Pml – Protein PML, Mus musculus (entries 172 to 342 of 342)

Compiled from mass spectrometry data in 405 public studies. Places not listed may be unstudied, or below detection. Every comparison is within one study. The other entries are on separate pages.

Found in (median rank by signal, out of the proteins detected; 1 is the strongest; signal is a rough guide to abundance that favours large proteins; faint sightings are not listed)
• intestinal organoids | no. 3100 of 5300 (2 studies, 2600 to 3700)
• Paneth cells | no. 3000 of 4600 (1 study)
• B16 cells | no. 3300 of 5600 (1 study)
• gonadal white adipocytes | no. 3900 of 7600 (1 study)
• Paneth cells (Mus musculus with Salmonella enterica) | no. 3000 of 4600 (1 study)
• dorsal root ganglion | no. 4200 of 8800 (2 studies, 3600 to 4900)
• tenocytes | no. 3600 of 6200 (1 study)
• kidney tubules | no. 3700 of 6600 (1 study)
• subcutaneous adipose tissue | no. 3600 of 6200 (2 studies, 2600 to 4700)
• mIMCD-3 cells | no. 3300 of 5100 (2 studies, 2800 to 3700)
• cardiac outflow tract | no. 3600 of 6200 (1 study)
• immortalized macrophages | no. 3200 of 4900 (1 study)
• brown adipose tissue | no. 3600 of 6000 (3 studies, 3400 to 5000)
• head | no. 3500 of 5800 (1 study)
• MIN6 cells | no. 4300 of 8300 (1 study)
• astrocytes | no. 4000 of 6800 (2 studies, 3800 to 4100)
• BV-2 cells | no. 4100 of 7100 (2 studies, 3100 to 5200)
• small cell lung cancer cells | no. 3700 of 5700 (1 study)
• adipose tissue | no. 4000 of 6500 (1 study)
• striatum | no. 3500 of 5100 (1 study)
• epididymal white adipose tissue | no. 4000 of 6200 (3 studies, 2700 to 4000)
• visceral adipose tissue | no. 4800 of 8700 (1 study)
• testis | no. 4900 of 8900 (2 studies, 4700 to 5100)
• spinal cord stem cell cultures | no. 4600 of 7700 (1 study)
• brain | no. 4200 of 6100 (5 studies, 990 to 5800)
• Neuro-2a cells | no. 4700 of 7200 (2 studies, 4600 to 4800)
• cerebral cortex | no. 4400 of 6300 (1 study)
• retina | no. 5400 of 7700 (1 study)

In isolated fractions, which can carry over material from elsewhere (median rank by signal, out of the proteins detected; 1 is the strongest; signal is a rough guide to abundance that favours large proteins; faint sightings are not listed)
• early differentiated embryonic stem cells, chromatin | no. 260 of 4200 (1 study)
• embryonic stem cells, chromatin | no. 240 of 3400 (4 studies, 210 to 440)
• epiblast stem cells, chromatin | no. 280 of 4000 (1 study)
• C2C12 cells, nucleus | no. 600 of 5800 (1 study)
• liver, nucleus | no. 450 of 2800 (1 study)
• small intestinal epithelial cells, cytosol | no. 690 of 4900 (1 study)
• embryonic stem cells, cytosol | no. 590 of 3300 (1 study)
• small intestinal epithelial cells, membranes | no. 960 of 6400 (1 study)
• stem cells, chromatin | no. 840 of 4300 (1 study)
• embryonic stem cells, nucleus | no. 1200 of 5400 (2 studies, 890 to 1500)
• liver, nuclear extract | no. 1500 of 6500 (1 study)
• pluripotent stem cells, chromatin | no. 1400 of 5600 (1 study)
• bone marrow, membranes | no. 1900 of 8900 (1 study)
• bone marrow, cytoplasm | no. 2000 of 7300 (1 study)

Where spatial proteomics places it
• nucleus | liver

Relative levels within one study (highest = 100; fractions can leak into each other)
• glomerular endothelial cells 100, mesangial cells 75, podocytes 31
• kidney 100, liver 95, brain 38
• spleen 100, thymus 34
• liver nucleus 100, brain nucleus 9, liver pericentric heterochromatin 2, brain pericentric heterochromatin 1
• microglia 100, cultured microglia 74, BV-2 cells 14
• liver 100, kidney 93, brain 47
• spleen 100, bone marrow 73, small intestine 71, lung 41, down to brain 15
• sciatic nerve 100, paw skin 80, dorsal root ganglion 55, dorsal spinal cord 8
• fractions of 4T1 cells: small extracellular vesicles 100, large extracellular vesicles 61, 2800 g pellet 39, blebbisomes 14

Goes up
• trametinib plus nintedanib (3 days) vs untreated [secreted proteins in concentrated culture supernatant of mouse 9091 pancreatic cancer cells]: 1.8x (n=3)
• trametinib plus nintedanib (7 days) vs untreated [secreted proteins in concentrated culture supernatant of mouse 9091 pancreatic cancer cells]: 2.5x (n=3)
• blastocyst vs full-grown oocyte [blastocysts from C57BL/6J female x PWK/PhJ male mice, cultured in vitro from 8-cell embryos vs full-grown oocytes of C57BL/6J female mice]: quantified only in Blastocyst (n=2)
• LPS (48 h) vs untreated, wild type [bone marrow-derived macrophages from mice]: 3.7x (n=3)
• LPS (10 ng/ml, 24 h) vs untreated [bone marrow-derived macrophages differentiated in vitro with M-CSF from C57BL/6J mice]: 1.7x (n=4)
• high-fat diet vs normal chow diet [interscapular brown adipose tissue of mice]: 1.3x (n=4)
• APP/PS1 transgenic vs wild type [cerebellum of 2.5-month-old mice]: 1.5x (n=4)
• CYLD-deficient vs wild-type, day 3 of reprogramming [mouse embryonic fibroblasts and early iPSC colonies during reprogramming with Yamanaka factors]: 2.1x (n=3)
• CYLD-deficient vs wild-type, day 4 of reprogramming [mouse embryonic fibroblasts and early iPSC colonies during reprogramming with Yamanaka factors]: 1.9x (n=3)
• Clpp knockout vs control, both with non-targeting siRNA [immortalized mouse embryonic fibroblasts]: 2x (n=3)
• Clpp knockout plus Lonp1 knockdown vs control [immortalized mouse embryonic fibroblasts]: 2.2x (n=3)
• epiblast-like stem cells (72 h) vs 2iL ground state [mouse E14Tg2a embryonic stem cells]: 1.6x (n=3)
• XO vs XX wild type [female 1.8 XX mouse embryonic stem cells]: 1.7x (n=6)
• epiblast-like cells (48 h differentiation) vs naive embryonic stem cells, both wild type [epiblast-like cells differentiated for 48 h from mouse J1 embryonic stem cells vs naive mouse J1 embryonic stem cells cultured in 2i/LIF]: 1.7x (n=3)
• 48 h vs 0 h [mouse embryonic stem cell-derived gastruloids]: 2x (n=3)
• LPS (24 h) vs untreated, in wild type cells [immortalized adult-derived mouse microglial (IMG) cells]: 1.9x (n=3)
• HPRT1 DsiRNA lipid nanoparticles vs no lipid nanoparticles, LDLR knockout [liver of mice]: 1.6x (n=3)
• advanced NASH (fibrotic) vs normal [liver of mice]: 2x (n=8)
• bleomycin vs saline, in Vcan heterozygous mice [lung tissue of mice]: 2x (n=3)
• Neisseria OMVs (50 µg/mL, 24 h) vs PBS [mouse macrophages in culture]: 1.7x (n=3)
• LPS (100 ng/ml, 24 h) vs untrained [macrophages differentiated in culture from mouse Hoxb8 progenitors with M-CSF]: 2.9x (n=4)
• poly(I:C) (10 µg/ml, 24 h) vs untrained [macrophages differentiated in culture from mouse Hoxb8 progenitors with M-CSF]: 4x (n=4)
• tirapazamine-resistant subline (kept in 5 µM tirapazamine) vs parental line [mouse MH22a hepatoma cells]: 1.3x (n=3)
• APP NL-G-F knock-in vs wild type, 12 months old [CD11b-positive microglia isolated from cerebrum of mice]: 1.8x (n=3)
• human P301L tau AAV vs control AAV, without prior alcohol [FACS-sorted microglia from brains of adult C57BL/6 mice]: 1.7x (n=15)
• CpG vs mock [MutuDC dendritic cell line from mouse]: 1.9x (n=3)
• Mettl9 knockout vs wild type [neural stem cells differentiated in culture from mouse E14 embryonic stem cells]: 2x (n=3)
• IFN-γ and LPS (24 h) vs untreated [mouse RAW264.7 macrophage cell line]: 2.7x (n=3, technical repeats)
• LPS vs untreated, in ROSA control knockout cells [RAW264.7-Dox-Cas9 mouse macrophage cells with Cas9 induced by doxycycline]: 3x (n=3)
• high-fat diet, L-NAME and chronic hypoxia vs standard chow diet [right ventricle of adult mice]: 1.6x (n=4)
• 4 weeks vs 1 week of age [spleen of C57BL/6J mice]: 1.8x (n=10)
• smooth muscle-specific LRP1 knockout vs wild type [superior mesenteric artery of 14-week-old mice]: 1.9x (n=4)

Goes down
• LPS + IL-4 stimulation vs naive [primary B cells from mouse lymph nodes, activated in culture]: 1.9x (n=3)
• activated vs naive [primary B cells from mouse lymph nodes]: 3.4x (n=3)
• LPS and IL-4 (24 h) vs naive [CD19+ B cells sorted from lymph nodes of adult C57BL/6 mice]: 2x (n=3)
• TLR9 ligand added vs none, in wild-type B cells stimulated with anti-IgM and anti-CD40 [splenic CD23+ B cells from mice, purified and stimulated in vitro]: 1.5x (n=4)
• TLR9 ligand added vs none, in Rock1 knockout B cells stimulated with anti-IgM and anti-CD40 [splenic CD23+ B cells from mice, purified and stimulated in vitro]: 1.3x (n=4)
• anti-CD40 (40 h) vs naive [B cells purified from lymph nodes of adult C57BL/6 mice]: 2x (n=3)
• anti-CD40 + IL-4 (40 h) vs naive [B cells purified from lymph nodes of adult C57BL/6 mice]: 3.6x (n=3)
• anti-IgM (40 h) vs naive [B cells purified from lymph nodes of adult C57BL/6 mice]: 4.3x (n=3)
• anti-IgM + anti-CD40 (40 h) vs naive [B cells purified from lymph nodes of adult C57BL/6 mice]: 4.4x (n=3); this study has 2 more such comparisons
• leukemia with homozygous mutant IL7R vs control pro/pre-B cells [sorted CD45-intermediate B220-intermediate IgM-negative pro- and pre-B cell precursors from bone marrow of mice]: 1.6x (n=3)
• CD3/CD28 stimulation for 48 h vs not stimulated, Foxk1 knockout [CD8+ T cells from wild-type mice]: 2.9x (n=4)
• epithelial Dhps deletion vs floxed control, both infected with Citrobacter rodentium [isolated colonic epithelial cells of mice]: 3.5x (n=3)
• day 3 vs day 0 of reprogramming, wild-type [mouse embryonic fibroblasts and early iPSC colonies during reprogramming with Yamanaka factors]: 1.7x (n=3)
• day 3 vs day 0 of reprogramming, CYLD-deficient [mouse embryonic fibroblasts and early iPSC colonies during reprogramming with Yamanaka factors]: 1.8x (n=3)
• 72 h vs 0 h [mouse embryonic stem cell-derived gastruloids]: 1.9x (n=3)
• 96 h vs 0 h [mouse embryonic stem cell-derived gastruloids]: 2.6x (n=3)
• 120 h vs 0 h [mouse embryonic stem cell-derived gastruloids]: 3.1x (n=3)
• Kdm5b knockout pool vs wild type, both with LPS for 24 h [immortalized adult-derived mouse microglial (IMG) cells]: 1.8x (n=3)
• differentiated enterocyte-like state (Wnt inhibition with IWP-2) vs crypt-like state (Wnt stimulation with CHIR99021) [mini-gut organoids grown from mouse Lgr5+ intestinal stem cells in Matrigel]: 1.8x (n=3)
• differentiated (Wnt inhibition, IWP-2) vs crypt-like (Wnt stimulation, CHIR99021) [mini-gut organoids grown in Matrigel from mouse Lgr5+ intestinal stem cells]: 1.8x (n=3)
• IgE, IL-4 and IL-33 vs untreated [cultured primary mouse mast cells]: 1.9x (n=4)
• 24 h activation with anti-CD3/CD28 vs resting, young mice [naive CD4+ T cells purified from spleens of mice]: 1.9x (n=3)
• ERK inhibitor (24 h) vs DMSO [primary myoblasts isolated from mouse gastrocnemius muscle and expanded in culture]: 14x (n=3)
• dietary restriction vs ad libitum feeding [small intestinal crypts of young mice]: 2.9x (n=4)
• activated (CD11a-positive) vs control (CD11a-negative) CD4+ T cells, in wild-type mice [flow-sorted splenic CD4+ T cells from Plasmodium chabaudi-infected mice at day 6 of infection]: 1.6x (n=3)
• cold (5 °C) vs thermoneutral (30 °C), 3 weeks [subcutaneous white adipose tissue of male C57BL/6J mice]: 1.6x (n=5)

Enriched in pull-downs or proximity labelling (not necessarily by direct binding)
• anti-GR pull-down vs IgG pull-down, in wild-type cells [anti-GR ChIP pull-downs from mouse embryonic fibroblasts]: quantified only in wild-type GR (n=3)
• BirA*-LSD1 pull-down vs BirA*-NLS, retinoic acid for 24 h [streptavidin pull-downs from mouse embryonic stem cells stably expressing BirA* fusion proteins]: 2.5x (n=4)
• TRF2 ChIP vs IgG ChIP [ChIP pull-downs of crosslinked chromatin from mouse R1E embryonic stem cells]: 2.4x (n=4)
• KLF5 antibody pull-down vs IgG control [anti-KLF5 and control IgG immunoprecipitations from mouse E14 embryonic stem cells]: 20x (n=3)
• Hic-5-BirA* pull-down vs BirA* empty vector pull-down [streptavidin pull-downs of nuclear fractions from mouse squamous cell carcinoma cells expressing FAK]: quantified only in Hic-5-BirA* (n=3)

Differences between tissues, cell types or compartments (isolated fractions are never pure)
• isolated brain endothelial cells vs full brain tissue [Mus musculus]: 19x higher (n=4)
• cTECs vs mTECs [Mus musculus]: 1.5x lower (n=3)
• dorsal spinal cord vs dorsal root ganglia [Mus musculus]: 6.8x lower (n=6)
• BFP-positive vs reporter-negative cells [FACS-sorted cells from mouse embryonic stem cell-derived gastruloids]: 3.9x higher (n=3)
• heart vs skeletal muscle [Mus musculus]: 2.4x lower (n=4)
• kidney vs brain [Mus musculus]: 2.6x higher (n=2)
• kidney vs brain [Mus musculus]: 1.9x higher (n=2)
• kidney vs liver, ZT4 [Mus musculus nuclear extract]: 2x lower (n=3)
• kidney vs liver, ZT10 [Mus musculus nuclear extract]: 1.5x lower (n=3)
• liver vs brain [Mus musculus]: 2.5x higher (n=2)
• pericentric heterochromatin vs whole nuclei, liver [Mus musculus liver]: 29x lower (n=3)
• liver vs brain [Mus musculus]: 2.1x higher (n=2)
• lung vs liver, ZT7 [Mus musculus nuclear extract]: 1.8x lower (n=3)
• sorted mast cells vs total peritoneal exudate cells [Mus musculus]: 2.1x lower (n=6)
• pDC vs cDC1 [Mus musculus]: 2.3x higher (n=4)
• pDC vs cDC2 [Mus musculus]: 2.3x higher (n=4)
• podocytes vs endothelial cells [Mus musculus]: 2.9x lower (n=5)
• TIS vs parental cell lysate [Mus musculus T-cell blasts]: quantified only in CD8 T cells (n=3)
• exosomes vs parental cell lysate [Mus musculus T-cell blasts]: 8.1x lower (n=3)
• thymus vs spleen [Mus musculus]: 3.2x lower (n=3)

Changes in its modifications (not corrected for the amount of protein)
• S17 phosphorylation (Q60953): dexamethasone vs untreated, both insulin-stimulated [mouse 3T3-L1 adipocytes differentiated in culture]: 1.9x lower (n=4)
• S17 phosphorylation (Q60953): TNF vs untreated, both insulin-stimulated [mouse 3T3-L1 adipocytes differentiated in culture]: 1.8x higher (n=4)
• S17 phosphorylation (Q60953): dexamethasone vs untreated, both unstimulated [mouse 3T3-L1 adipocytes differentiated in culture]: 2.3x lower (n=4)
• S17 phosphorylation (Q60953): TNF vs untreated, both unstimulated [mouse 3T3-L1 adipocytes differentiated in culture]: 1.7x higher (n=4)
• S17 phosphorylation (Q60953): hepatocyte Lkb1 knockout vs wild type, fasted [liver of adult male fasted mice with inducible hepatocyte-specific Lkb1 deletion or Cre-negative Lkb1 flox littermate controls]: 4.9x lower (n=4)
• S17 phosphorylation (Q60953): long-acting glucagon analogue vs vehicle, chow diet [liver of mice]: 1.5x lower (n=4)
• S404 phosphorylation (Q60953): dexamethasone vs untreated, both insulin-stimulated [mouse 3T3-L1 adipocytes differentiated in culture]: 2.4x lower (n=4)
• S404 phosphorylation (Q60953): TNF vs untreated, both insulin-stimulated [mouse 3T3-L1 adipocytes differentiated in culture]: 2.3x higher (n=4)
• S404 phosphorylation (Q60953): dexamethasone vs untreated, both unstimulated [mouse 3T3-L1 adipocytes differentiated in culture]: 2x lower (n=4)
• S404 phosphorylation (Q60953): TNF vs untreated, both unstimulated [mouse 3T3-L1 adipocytes differentiated in culture]: 2.1x higher (n=4)
• S404 phosphorylation (Q60953): ruxolitinib and EPO vs EPO alone, wild-type JAK2 [mouse Ba/F3 pro-B cells expressing JAK2]: 1.6x higher (n=4)
• S404 phosphorylation (Q60953): Ybx1 shRNA knockdown vs non-targeting shRNA [mouse Ba/F3 pro-B cells expressing JAK2 V617F]: 1.5x lower (n=4)
• S404 phosphorylation (Q60953): long-acting glucagon analogue vs vehicle, chow diet [liver of mice]: 1.6x lower (n=4)
• S503 phosphorylation (Q60953): day 3 vs day 1 after plating, Erk1 R84H [mouse NIH3T3 cell clones stably expressing human Erk1]: 2.7x higher (n=3)
• S515 phosphorylation (Q60953): JAK2 V617F vs wild-type JAK2, both untreated [mouse Ba/F3 pro-B cells expressing JAK2]: 1.7x lower (n=4)
• S528 phosphorylation (Q60953): dexamethasone vs untreated, both insulin-stimulated [mouse 3T3-L1 adipocytes differentiated in culture]: 2.1x higher (n=4)
• S528 phosphorylation (Q60953): TNF vs untreated, both insulin-stimulated [mouse 3T3-L1 adipocytes differentiated in culture]: 2.7x higher (n=4)
• S528 phosphorylation (Q60953): Fgfr2 lacking exon 18 overexpression vs GFP [mouse NMuMG mammary epithelial cells stably expressing the indicated construct]: 1.5x lower (n=4)
• S557 phosphorylation (Q60953): JAK2 V617F vs wild-type JAK2, both untreated [mouse Ba/F3 pro-B cells expressing JAK2]: 2x lower (n=4)
• S609 phosphorylation (UID45569): 1 Gy X-rays vs unirradiated, 4 h after irradiation [mouse IB10 embryonic stem cells]: 1.9x higher (n=6)
• S609 phosphorylation (Q60953): day 3 vs day 1 after plating, Erk1 R84H [mouse NIH3T3 cell clones stably expressing human Erk1]: 3.5x lower (n=3)
• T424 phosphorylation (Q60953): Ybx1 shRNA knockdown vs non-targeting shRNA [mouse Ba/F3 pro-B cells expressing JAK2 V617F]: 1.8x lower (n=4)
• T513 phosphorylation (Q60953): 450 mOsm/l medium vs 350 mOsm/l control, both at 37 °C [quiescent primary lung fibroblasts from mice, grown to confluence in culture]: 1.5x lower (n=2)
• T527 phosphorylation (Q60953): dexamethasone vs untreated, both insulin-stimulated [mouse 3T3-L1 adipocytes differentiated in culture]: 2.1x higher (n=4)
• T527 phosphorylation (Q60953): TNF vs untreated, both insulin-stimulated [mouse 3T3-L1 adipocytes differentiated in culture]: 2.7x higher (n=4)
• T527 phosphorylation (Q60953): dexamethasone vs untreated, both unstimulated [mouse 3T3-L1 adipocytes differentiated in culture]: 2.4x higher (n=4)
• T527 phosphorylation (Q60953): TNF vs untreated, both unstimulated [mouse 3T3-L1 adipocytes differentiated in culture]: 3x higher (n=4)
• T535 phosphorylation (Q60953): chronic insulin vs untreated, both insulin-stimulated [mouse 3T3-L1 adipocytes differentiated in culture]: 2.1x higher (n=4)
• T535 phosphorylation (Q60953): dexamethasone vs untreated, both insulin-stimulated [mouse 3T3-L1 adipocytes differentiated in culture]: 2x higher (n=4)
• T535 phosphorylation (Q60953): TNF vs untreated, both insulin-stimulated [mouse 3T3-L1 adipocytes differentiated in culture]: 2.3x higher (n=4)
• T535 phosphorylation (Q60953): dexamethasone vs untreated, both unstimulated [mouse 3T3-L1 adipocytes differentiated in culture]: 2.9x higher (n=4)
• T535 phosphorylation (Q60953): JAK2 V617F vs wild-type JAK2, both untreated [mouse Ba/F3 pro-B cells expressing JAK2]: 22x lower (n=4)
• T541 phosphorylation (Q60953): dexamethasone vs untreated, both insulin-stimulated [mouse 3T3-L1 adipocytes differentiated in culture]: 2.2x higher (n=4)
• T541 phosphorylation (Q60953): TNF vs untreated, both insulin-stimulated [mouse 3T3-L1 adipocytes differentiated in culture]: 2.5x higher (n=4)
• T541 phosphorylation (Q60953): dexamethasone vs untreated, both unstimulated [mouse 3T3-L1 adipocytes differentiated in culture]: 2.5x higher (n=4)
• T556 phosphorylation (Q60953): TNF vs untreated, both unstimulated [mouse 3T3-L1 adipocytes differentiated in culture]: 3.2x higher (n=4)